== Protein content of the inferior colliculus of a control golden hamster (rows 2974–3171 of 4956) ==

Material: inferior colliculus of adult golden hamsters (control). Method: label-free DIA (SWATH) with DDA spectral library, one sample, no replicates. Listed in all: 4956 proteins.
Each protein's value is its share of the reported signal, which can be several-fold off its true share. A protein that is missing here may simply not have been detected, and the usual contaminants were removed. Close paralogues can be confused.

• A0A1U8C0J5 [6 ppm]
• Map4k2 – Mitogen-activated protein kinase kinase kinase kinase [6 ppm]
• Mrpl39 – Large ribosomal subunit protein mL39 [6 ppm]
• A0A3Q0D0C9 [6 ppm]
• Clmn – Calmin [6 ppm]
• A0A1U8CA85 [6 ppm]
• Nup93 – Nuclear pore complex protein Nup93 [5.9 ppm]
• Hmgb3 – High mobility group protein B3 [5.9 ppm]
• A0A3Q0C9P0 [5.9 ppm]
• A0A3Q0CW60 [5.9 ppm]
• Ints3 – Integrator complex subunit 3 [5.9 ppm]
• A0A1U8CJA8 [5.9 ppm]
• Cc2d1b – Coiled-coil and C2 domain-containing protein 1B [5.9 ppm]
• Cacna1b – Voltage-dependent N-type calcium channel subunit alpha [5.9 ppm]
• Eny2 – Transcription and mRNA export factor ENY2 [5.9 ppm]
• Bcas2 – Pre-mRNA-splicing factor SPF27 [5.8 ppm]
• CUNH6orf136 – Uncharacterized protein C6orf136 homolog [5.8 ppm]
• A0A3Q0CK41 [5.8 ppm]
• Mtmr2 – Phosphatidylinositol-3,5-bisphosphate 3-phosphatase MTMR2 [5.8 ppm]
• Mrpl21 – Large ribosomal subunit protein bL21m [5.8 ppm]
• A0A1U8BZP1 [5.8 ppm]
• Tbc1d9b – TBC1 domain family member 9B [5.8 ppm]
• Arfip2 – Arfaptin-2 isoform X1 [5.8 ppm]
• Ggct – Gamma-glutamylcyclotransferase [5.8 ppm]
• Glrx – Glutaredoxin-1 [5.8 ppm]
• Coq10a – Coenzyme Q-binding protein COQ10 homolog B, mitochondrial [5.8 ppm]
• A0A3Q0D6P7 [5.8 ppm]
• Mdga2 – MAM domain-containing glycosylphosphatidylinositol anchor protein 2 [5.8 ppm]
• A0A1U7QS50 [5.8 ppm]
• A0A3Q0CUG5 [5.8 ppm]
• Sardh – Sarcosine dehydrogenase, mitochondrial [5.8 ppm]
• A0A3Q0DHE9 [5.8 ppm]
• A0A3Q0D9L9 [5.8 ppm]
• Srp9 – Signal recognition particle 9 kDa protein [5.7 ppm]
• A0A3Q0DGA6 [5.7 ppm]
• Extl2 – Exostosin-like 2 [5.7 ppm]
• Spon1 – Spondin-1 [5.7 ppm]
• Alg1 – Chitobiosyldiphosphodolichol beta-mannosyltransferase [5.7 ppm]
• Rpgr – X-linked retinitis pigmentosa GTPase regulator [5.7 ppm]
• A0A1U7Q346 [5.7 ppm]
• A0A3Q0D833 [5.7 ppm]
• Mrps11 – Small ribosomal subunit protein uS11m [5.7 ppm]
• Dlgap4 – Disks large-associated protein 4 isoform X2 [5.7 ppm]
• A0A3Q0CSF9 [5.7 ppm]
• Lman2l – VIP36-like protein isoform X1 [5.7 ppm]
• Commd10 – COMM domain-containing protein 10 [5.7 ppm]
• Akap10 – A-kinase anchor protein 10, mitochondrial [5.6 ppm]
• Cryzl1 – Quinone oxidoreductase-like protein 1 isoform X4 [5.6 ppm]
• Calcoco1 – Calcium-binding and coiled-coil domain-containing protein 1 [5.6 ppm]
• Kif3a – Kinesin-like protein [5.6 ppm]
• Vps41 – Vacuolar protein sorting-associated protein 41 homolog [5.6 ppm]
• A0A3Q0CY13 [5.6 ppm]
• Ubac1 – Ubiquitin-associated domain-containing protein 1 [5.6 ppm]
• A0A3Q0CTN9 [5.6 ppm]
• A0A1U7QG27 [5.6 ppm]
• Vcam1 – Vascular cell adhesion protein 1 [5.6 ppm]
• Adsl – Adenylosuccinate lyase [5.6 ppm]
• Spcs3 – Signal peptidase complex subunit 3 [5.6 ppm]
• A0A3Q0CNL6 [5.6 ppm]
• A0A3Q0CJC4 [5.6 ppm]
• Dgki – Diacylglycerol kinase [5.6 ppm]
• Rabgap1 – Rab GTPase-activating protein 1 [5.6 ppm]
• Uchl5 – Ubiquitin carboxyl-terminal hydrolase [5.5 ppm]
• Slc35g2 – Solute carrier family 35 member G2 isoform X1 [5.5 ppm]
• A0A3Q0D5H5 [5.5 ppm]
• Fuca1 – Alpha-L-fucosidase [5.5 ppm]
• Syt6 – Synaptotagmin-6 isoform X1 [5.5 ppm]
• Mrps34 – 28S ribosomal protein S34, mitochondrial [5.5 ppm]
• Cd82 – Tetraspanin [5.5 ppm]
• Sec11a – Signal peptidase complex catalytic subunit SEC11 [5.5 ppm]
• A0A1U7R6N4 [5.5 ppm]
• Qrsl1 – Glutamyl-tRNA(Gln) amidotransferase subunit A, mitochondrial [5.5 ppm]
• Sgpl1 – Sphingosine-1-phosphate lyase 1 [5.5 ppm]
• A0A3Q0CHX4 [5.5 ppm]
• Zyx – Zyxin [5.4 ppm]
• Fabp3 – Fatty acid-binding protein, heart [5.4 ppm]
• Slc15a2 – Solute carrier family 15 member 2 [5.4 ppm]
• Ranbp6 – Ran-binding protein 6 [5.4 ppm]
• Stambp – STAM-binding protein [5.4 ppm]
• Tmem256 – Transmembrane protein 256 [5.4 ppm]
• Clcn6 – Chloride channel protein [5.4 ppm]
• Smcr8 – Guanine nucleotide exchange protein SMCR8 [5.4 ppm]
• LOC101836001 – N(6)-L-threonylcarbamoyladenine synthase [5.4 ppm]
• Myg1 – MYG1 exonuclease isoform X1 [5.4 ppm]
• Poldip2 – Polymerase delta-interacting protein 2 [5.4 ppm]
• Bcl2l1 – Bcl-2-like protein 1 [5.4 ppm]
• Serpinh1 – Serpin H1 [5.4 ppm]
• A0A3Q0CJY0 [5.4 ppm]
• A0A1U8BVI7 [5.4 ppm]
• Sipa1l2 – Signal-induced proliferation-associated 1-like protein 2 isoform X1 [5.4 ppm]
• Aimp2 – Aminoacyl tRNA synthase complex-interacting multifunctional protein 2 [5.4 ppm]
• Ppp1r3f – Protein phosphatase 1 regulatory subunit 3F [5.3 ppm]
• Srp72 – Signal recognition particle subunit SRP72 [5.3 ppm]
• Dph2 – 2-(3-amino-3-carboxypropyl)histidine synthase subunit 2 [5.3 ppm]
• Arhgap21 – Rho GTPase-activating protein 21 [5.3 ppm]
• A0A3Q0CF14 [5.3 ppm]
• Manf – Mesencephalic astrocyte-derived neurotrophic factor [5.3 ppm]
• Arsb – Arylsulfatase B [5.3 ppm]
• A0A3Q0D8K5 [5.3 ppm]
• A0A3Q0D3H1 [5.3 ppm]
• Map2k6 – mitogen-activated protein kinase kinase [5.3 ppm]
• A0A1U7R6S0 [5.3 ppm]
• Clint1 – Clathrin interactor 1 isoform X2 [5.3 ppm]
• Ddx46 – Probable ATP-dependent RNA helicase DDX46 [5.3 ppm]
• Rela – Transcription factor p65 isoform X1 [5.3 ppm]
• Lemd3 – Inner nuclear membrane protein Man1 [5.3 ppm]
• LOC101827092 – Phosphatidylcholine translocator ABCB4 [5.3 ppm]
• Armc6 – Armadillo repeat-containing protein 6 [5.3 ppm]
• A0A3Q0D493 [5.3 ppm]
• A0A3Q0CQS5 [5.2 ppm]
• A0A3Q0D5N7 [5.2 ppm]
• Ppp3cc – Serine/threonine-protein phosphatase 2B catalytic subunit gamma isoform isoform X3 [5.2 ppm]
• Abca5 – Cholesterol transporter ABCA5 [5.2 ppm]
• Fez1 – Fasciculation and elongation protein zeta-1 [5.2 ppm]
• Msi1 – RNA-binding protein Musashi homolog 1 [5.2 ppm]
• Accs – 1-aminocyclopropane-1-carboxylate synthase-like protein 1 [5.2 ppm]
• Slc6a7 – Transporter [5.2 ppm]
• Pars2 – Probable proline--tRNA ligase, mitochondrial [5.2 ppm]
• Prkar1b – cAMP-dependent protein kinase type I-beta regulatory subunit [5.2 ppm]
• Btbd11 – Ankyrin repeat- and BTB/POZ domain-containing protein 3 [5.2 ppm]
• Stx5 – Syntaxin-5 [5.2 ppm]
• Ca8 – Carbonic anhydrase-related protein [5.2 ppm]
• A0A3Q0D965 [5.2 ppm]
• Tmem143 – Transmembrane protein 143 isoform X1 [5.2 ppm]
• Triap1 – TP53-regulated inhibitor of apoptosis 1 [5.2 ppm]
• Sptan1 – Spectrin alpha chain, non-erythrocytic 1 [5.2 ppm]
• Arhgap26 – Rho GTPase-activating protein 26 [5.2 ppm]
• Ehbp1 – EH domain-binding protein 1 isoform X1 [5.1 ppm]
• A0A3Q0D4K2 [5.1 ppm]
• A0A3Q0DFM7 [5.1 ppm]
• Kctd16 – BTB/POZ domain-containing protein KCTD16 [5.1 ppm]
• Aspscr1 – Tether containing UBX domain for GLUT4 [5.1 ppm]
• Grin2a – Glutamate receptor [5.1 ppm]
• Srxn1 – Sulfiredoxin-1 [5.1 ppm]
• Adck1 – AarF domain-containing protein kinase 1 [5.1 ppm]
• A0A1U7R9U1 [5.1 ppm]
• A0A3Q0CZ09 [5.1 ppm]
• A0A3Q0CZD0 [5.1 ppm]
• Cog3 – Conserved oligomeric Golgi complex subunit 3 [5.1 ppm]
• Atp2c1 – Calcium-transporting ATPase [5.1 ppm]
• Gatm – Glycine amidinotransferase [5.1 ppm]
• A0A3Q0CY64 [5.1 ppm]
• A0A3Q0DA13 [5.1 ppm]
• Atp13a1 – Endoplasmic reticulum transmembrane helix translocase [5.1 ppm]
• Pcbd1 – Pterin-4-alpha-carbinolamine dehydratase [5.1 ppm]
• Clstn3 – Calsyntenin-3 [5 ppm]
• A0A1U8CG53 [5 ppm]
• Plxna2 – Plexin-A2 [5 ppm]
• Lims1 – LIM and senescent cell antigen-like-containing domain protein [5 ppm]
• A0A3Q0CS82 [5 ppm]
• Kndc1 – Kinase non-catalytic C-lobe domain-containing protein 1 [5 ppm]
• Ptpn9 – Tyrosine-protein phosphatase non-receptor type 9 [5 ppm]
• A0A1U8C2G6 [5 ppm]
• Ak5 – Adenylate kinase isoenzyme 5 [5 ppm]
• A0A1U8C7I0 [5 ppm]
• Trim46 – Tripartite motif-containing protein 46 isoform X1 [5 ppm]
• Romo1 – Reactive oxygen species modulator 1 [5 ppm]
• Mcee – Methylmalonyl-CoA epimerase, mitochondrial [5 ppm]
• A0A3Q0CVN1 [5 ppm]
• Igsf9b – Protein turtle homolog B [5 ppm]
• Sel1l – Protein sel-1 homolog 1 [5 ppm]
• A0A3Q0CVD3 [5 ppm]
• Mxra8 – Matrix remodeling-associated protein 8 [5 ppm]
• A0A3Q0DBS9 [5 ppm]
• A0A3Q0DFY3 [5 ppm]
• Ccny – Cyclin-Y isoform X1 [5 ppm]
• Ctsa – Carboxypeptidase [5 ppm]
• LOC101830700 – Cytochrome P450 2J3 isoform X1 [5 ppm]
• Gba2 – Non-lysosomal glucosylceramidase [5 ppm]
• Mrps23 – Small ribosomal subunit protein mS23 [5 ppm]
• Cptp – Ceramide-1-phosphate transfer protein [4.9 ppm]
• Nxn – Nucleoredoxin [4.9 ppm]
• Babam2 – BRISC and BRCA1-A complex member 2 [4.9 ppm]
• A0A3Q0D0P9 [4.9 ppm]
• Snrpa1 – U2 small nuclear ribonucleoprotein A' isoform X1 [4.9 ppm]
• CUNH2orf88 – Small membrane A-kinase anchor protein [4.9 ppm]
• Carmil1 – F-actin-uncapping protein LRRC16A isoform X8 [4.9 ppm]
• Znf483 – Zinc finger protein 483 [4.9 ppm]
• Hbs1l – HBS1-like protein [4.9 ppm]
• Gosr2 – Golgi SNAP receptor complex member 2 [4.9 ppm]
• Mkrn2 – E3 ubiquitin-protein ligase makorin-2 [4.9 ppm]
• A0A1U8CUB8 [4.9 ppm]
• Rpa1 – Replication protein A subunit [4.9 ppm]
• A0A3Q0CD65 [4.9 ppm]
• Isca1 – Iron-sulfur cluster assembly 1 homolog, mitochondrial [4.9 ppm]
• Fbxo7 – F-box only protein 7 [4.9 ppm]
• Kifbp – KIF-binding protein [4.9 ppm]
• A0A3Q0D3E9 [4.9 ppm]
• LOC101833388 – Calcium homeostasis endoplasmic reticulum protein [4.9 ppm]
• A0A3Q0CMH7 [4.9 ppm]
• Cand2 – Cullin-associated NEDD8-dissociated protein 2 isoform X1 [4.8 ppm]
• Slc37a4 – Glucose-6-phosphate exchanger SLC37A4 isoform X1 [4.8 ppm]
• Dennd10 – DENN domain-containing protein 10 isoform X1 [4.8 ppm]
• Chmp1b – Charged multivesicular body protein 1b [4.8 ppm]
• Ctps2 – CTP synthase [4.8 ppm]
• A0A3Q0CI28 [4.8 ppm]
• Ppfia4 – Liprin-alpha-4 isoform X3 [4.8 ppm]
• Mrpl41 – 39S ribosomal protein L41, mitochondrial [4.8 ppm]